Gamma-aminobutyric acid receptor-associated protein (GABARAP) in Homo sapiens (entries 1 to 154 of 309)

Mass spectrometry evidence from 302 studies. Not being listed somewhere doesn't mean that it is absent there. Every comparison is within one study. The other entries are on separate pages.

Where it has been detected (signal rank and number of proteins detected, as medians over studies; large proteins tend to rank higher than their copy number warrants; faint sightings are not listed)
  MAST109 cells	#880 of 8700 (1 study)
  microglia	#910 of 7200 (1 study)
  Mast97 cells	#1100 of 8700 (1 study)
  foreskin fibroblasts	#620 of 2600 (1 study)
  KCNR cells	#1200 of 8700 (1 study)
  NCI-H1975 cells	#1300 of 7900 (1 study)
  leukemic stem/progenitor cells	#1300 of 7800 (1 study)
  BLM cells	#1300 of 7700 (1 study)
  IMR-90 cells	#1500 of 7500 (1 study)
  DAOY cells	#1400 of 7000 (1 study)
  SEM cells	#1600 of 8100 (1 study)
  mobilized peripheral blood CD34+ cells	#1600 of 8300 (1 study)
  PANC-1 cells	#1600 of 7200 (2 studies, 1200 to 2000)
  endometrium	#1300 of 4000 (1 study)
  bronchial epithelial cells	#1500 of 5500 (1 study)
  Ishikawa cells	#1800 of 6800 (1 study)
  BT-549 cells	#1900 of 7000 (3 studies, 1300 to 4600)
  T-ALL cells	#1900 of 7500 (1 study)
  monocytes	#1400 of 3900 (1 study)
  ovarian tumor	#2200 of 8900 (1 study)
  SK-MEL-147 cells	#2100 of 8000 (1 study)
  U-87 MG cells	#1700 of 5400 (2 studies, 1200 to 2200)
  lung microvascular endothelial cells	#1600 of 4600 (1 study)
  KM12L4a cells	#1800 of 5600 (1 study)
  A431 cells	#2200 of 7900 (1 study)
  midbrain organoids	#2000 of 6300 (1 study)
  renal proximal tubular epithelial cells (Homo sapiens with BK polyomavirus)	#2000 of 6400 (1 study)
  renal proximal tubular epithelial cells	#2100 of 6400 (1 study)
  myotubes	#1800 of 4800 (1 study)
  T cells	#1600 of 3900 (2 studies, 730 to 2600)
  glioma stem cells	#2400 of 8500 (2 studies, 1000 to 3800)
  dermal fibroblasts	#2100 of 5900 (5 studies, 1500 to 3300)
  iPSC-derived astrocytes (Homo sapiens with JC polyomavirus)	#2400 of 7600 (1 study)
  OPM-2 cells	#2500 of 8100 (1 study)
  colorectal cancer organoids	#2200 of 6200 (1 study)
  Ramos cells	#2100 of 5700 (2 studies, 1600 to 2500)
  AML cells	#2200 of 6200 (2 studies, 890 to 3500)
  LGG275 astrocytoma cells	#2000 of 5300 (1 study)
  thoracic aorta	#2300 of 6800 (1 study)
  colorectal tumor	#2900 of 10000 (1 study)
  293T cells	#2500 of 7600 (1 study)
  293T cells (Homo sapiens with Severe acute respiratory syndrome coronavirus 2)	#2500 of 7600 (1 study)
  MV4-11 cells	#2300 of 6300 (2 studies, 2000 to 2600)
  Jurkat cells	#2400 of 6800 (5 studies, 1400 to 4700)
  temporal lobe	#1800 of 3800 (1 study)
  K029A cells	#2300 of 6300 (1 study)
  tear fluid	#1700 of 3200 (2 studies, 1500 to 1900)
  HK-2 cells (Homo sapiens with Severe acute respiratory syndrome coronavirus 2)	#2000 of 4300 (1 study)
  hESC-derived organoids	#2600 of 7200 (1 study)
  Hs 578T cells	#2300 of 5600 (2 studies, 2000 to 2500)
  1321N1 cells	#3200 of 11000 (1 study)
  keratinocytes	#2000 of 4400 (2 studies, 1800 to 2200)
  Huh7 cells (Homo sapiens with Severe acute respiratory syndrome coronavirus 2)	#2700 of 7600 (1 study)
  intermediate monocytes	#2000 of 4100 (1 study)
  SIG-M5 cells	#2400 of 5800 (1 study)
  PL-21 cells	#2400 of 5700 (1 study)
  A549 cells (Homo sapiens with Influenza A virus)	#2600 of 7100 (4 studies, 1300 to 3800)
  bronchial epithelial cells (Homo sapiens with Severe acute respiratory syndrome-related coronavirus)	#2300 of 5400 (1 study)
  synovial membrane	#2600 of 7000 (1 study)
  THP-1 cells	#2500 of 6300 (4 studies, 780 to 3900)
  NCI-H2030 cells	#2800 of 7900 (1 study)
  low-grade serous ovarian carcinoma cell lines	#2400 of 5500 (1 study)
  WM239A cells	#2700 of 7200 (1 study)
  SK-MEL-28 cells	#3300 of 11000 (1 study)
  Caco-2 cells	#2800 of 7400 (1 study)
  H1299 cells	#2800 of 7500 (2 studies, 1600 to 4000)
  monocyte-derived macrophages	#2500 of 5800 (5 studies, 1000 to 2600)
  OKF6/TERT1 cells	#2100 of 4100 (1 study)
  lung	#3000 of 8300 (2 studies, 2700 to 3200)
  dental pulp stem cells	#2200 of 4400 (1 study)
  Caco-2 cells (Homo sapiens with Severe acute respiratory syndrome coronavirus 2)	#2800 of 7400 (1 study)
  OCI cells	#1800 of 2900 (1 study)
  HFE145 cells	#1600 of 2400 (1 study)
  pancreatic cancer cells	#2700 of 6300 (1 study)
  K562 cells	#3000 of 7700 (5 studies, 2200 to 5100)
  3D bone model	#2000 of 3300 (1 study)
  myoblasts	#2000 of 3400 (1 study)
  HEK293 cells	#2900 of 7100 (9 studies, middle half 2300 to 3900)
  mammary epithelial and breast cancer cell lines	#2300 of 4300 (1 study)
  stem cell-derived cerebral organoids	#2600 of 5600 (1 study)
  iPSC-derived microglia	#2800 of 6700 (2 studies, 1800 to 3900)
  prostate cancer cells	#3400 of 9600 (1 study)
  carotid atherosclerotic plaque	#2300 of 4400 (1 study)
  neural progenitor cells	#3000 of 7500 (2 studies, 1900 to 4200)
  Huh7 cells	#3100 of 7900 (6 studies, 2200 to 4600)
  blood neutrophils	#2400 of 4500 (3 studies, 1500 to 3500)
  Tig120 fibroblasts	#2200 of 3500 (1 study)
  MDA-MB-231 cells	#2800 of 5800 (8 studies, middle half 2200 to 3500)
  bronchial epithelial cells (Homo sapiens with Severe acute respiratory syndrome coronavirus 2)	#2700 of 5400 (1 study)
  myoblasts (Homo sapiens with Zika virus)	#2100 of 3300 (1 study)
  parietal cortex	#2300 of 3700 (1 study)
  pancreatic islets	#2600 of 4700 (1 study)
  stratum corneum	#2200 of 3500 (1 study)
  KMS-34 cells	#2600 of 4700 (1 study)
  A549 cells	#3000 of 6300 (12 studies, middle half 2100 to 3700)
  iPSC-derived neuronal cells	#3300 of 7600 (1 study)
  GAMG cells	#3000 of 6600 (1 study)
  Calu-3 cells	#3200 of 7400 (1 study)
  Panc 10.05 cells	#2800 of 5500 (1 study)
  heart	#2500 of 4400 (1 study)
  hippocampus	#2800 of 5300 (1 study)
  perirhinal cortex	#2700 of 4900 (1 study)
  muscle-tendon tissue	#2100 of 3000 (1 study)
  HMy2.C1R cells	#3400 of 7700 (1 study)
  GSC456 glioblastoma stem cells	#3200 of 7000 (1 study)
  TIG-3 cells	#3200 of 6700 (1 study)
  SH-SY5Y cells	#3600 of 8400 (7 studies, 1400 to 4800)
  astrocytes	#3000 of 5600 (1 study)
  SK-MEL-239 cells	#2700 of 4700 (1 study)
  cortical organoids	#2800 of 4900 (1 study)
  BE(2)-C cells	#3400 of 7400 (1 study)
  MCF7 cells	#3300 of 7000 (6 studies, 2700 to 5100)
  pericytes	#3200 of 6500 (1 study)
  Expi293F cells	#2300 of 3400 (1 study)
  HEK293T cells	#3100 of 5900 (12 studies, middle half 2100 to 4000)
  Ewing sarcoma cells	#3400 of 7300 (1 study)
  U2OS cells	#3300 of 6600 (3 studies, 2900 to 4700)
  astrocytes (Homo sapiens with Severe acute respiratory syndrome coronavirus 2)	#3100 of 5600 (1 study)
  BT-20 cells	#3700 of 8100 (1 study)
  HUVEC	#3300 of 6500 (1 study)
  occipital cortex	#2600 of 3800 (1 study)
  U-937 cells	#3300 of 6100 (4 studies, 2300 to 4600)
  Mono-Mac-6 cells	#3200 of 6000 (1 study)
  T47D cells	#3200 of 5800 (2 studies, 3000 to 3400)
  Huh7 cells (Homo sapiens with SARS coronavirus)	#3400 of 6500 (1 study)
  SW480 cells	#3600 of 7500 (2 studies, 3100 to 4200)
  HFFF2 cells	#3400 of 6700 (1 study)
  adrenal gland	#3300 of 6300 (1 study)
  NB4 cells	#2600 of 3800 (1 study)
  monocyte-derived mature dendritic cells (Homo sapiens with Human alphaherpesvirus 1)	#2600 of 3900 (1 study)
  EOL-1 cells	#3200 of 5900 (1 study)
  CA1 region of hippocampus	#3100 of 5300 (1 study)
  astrocytes (Homo sapiens with Human immunodeficiency virus 1 with Severe acute respiratory syndrome coronavirus 2)	#3200 of 5600 (1 study)
  diffuse intrinsic pontine glioma cells	#2600 of 3800 (1 study)
  A673 cells	#3400 of 6300 (1 study)
  Calu-3 cells (Homo sapiens with Severe acute respiratory syndrome coronavirus 2)	#3700 of 7400 (2 studies, 2800 to 4500)
  SW1463 cells	#4000 of 8600 (1 study)
  KM12 cells	#3500 of 6700 (1 study)
  OCI-AML3 cells	#3300 of 6000 (1 study)
  LP-1 cells	#3900 of 8100 (1 study)
  SNU-C5 cells (Homo sapiens with Escherichia coli)	#4100 of 9100 (1 study)
  cerebellum	#2700 of 3900 (1 study)
  UT-7 cells	#3300 of 5900 (1 study)
  SNU-C5 cells	#3900 of 8000 (1 study)
  liver	#3400 of 6000 (3 studies, 1600 to 4200)
  CD34+ hematopoietic stem/progenitor cells	#3700 of 7000 (1 study)
  pericytes (Homo sapiens with Severe acute respiratory syndrome coronavirus 2)	#3600 of 6500 (1 study)
  mesenchymal stem cells	#3700 of 6900 (2 studies, 2800 to 4500)
  LNCaP AI cells	#3600 of 6700 (1 study)
  HepG2 cells	#3800 of 7200 (7 studies, 2000 to 5000)
  glioblastoma cells	#3800 of 7200 (3 studies, 830 to 5500)
  MRC-5 cells (Homo sapiens with Simian adenovirus Y25 with Severe acute respiratory syndrome coronavirus 2)	#3400 of 5900 (1 study)
  SUM159PT cells	#3800 of 7200 (1 study)
  A549-ACE2 cells	#3200 of 5100 (1 study)